## Homo sapiens PPIAL4A (Peptidyl-prolyl cis-trans isomerase A-like 4A) [Q9Y536]

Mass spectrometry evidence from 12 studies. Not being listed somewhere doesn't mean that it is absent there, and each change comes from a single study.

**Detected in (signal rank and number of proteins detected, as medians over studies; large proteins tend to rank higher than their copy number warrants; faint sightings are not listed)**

iPSC-derived midbrain progenitor cells	no. 21 of 6700 (1 study)
leukemic stem/progenitor cells	no. 31 of 7800 (1 study)
mobilized peripheral blood CD34+ cells	no. 33 of 8300 (1 study)
Caki-1 cells	no. 71 of 2200 (1 study)
seminal plasma	no. 130 of 780 (1 study)
SiHa cells	no. 200 of 1400 (1 study)
C-33 A cells	no. 210 of 1400 (1 study)
saliva	no. 500 of 1000 (1 study)
OVCAR-8 cells	no. 1500 of 6000 (1 study)
spleen	no. 1600 of 3200 (1 study)
MDA-MB-231 cells	no. 3800 of 5900 (1 study)
luminal progenitor cells	no. 4000 of 5800 (1 study)
Ishikawa cells	no. 4500 of 6800 (1 study)

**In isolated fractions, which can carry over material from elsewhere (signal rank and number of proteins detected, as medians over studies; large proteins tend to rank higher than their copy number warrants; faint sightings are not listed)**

MDA-MB-231 cells, extracellular vesicles	no. 270 of 1600 (2 studies, 82 to 460)